## OSBPL10 (Oxysterol-binding protein), Bos taurus

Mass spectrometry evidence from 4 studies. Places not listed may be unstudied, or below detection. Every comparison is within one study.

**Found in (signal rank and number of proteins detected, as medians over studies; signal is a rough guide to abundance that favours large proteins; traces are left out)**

- 4-6 cell embryo	no. 810 of 1600 (1 study)
- 8-12 cell embryo	no. 990 of 1600 (1 study)
- submandibular gland	no. 1600 of 3100 (1 study)
- kidney	no. 2500 of 5200 (1 study)
- granulosa cells	no. 2600 of 4100 (1 study)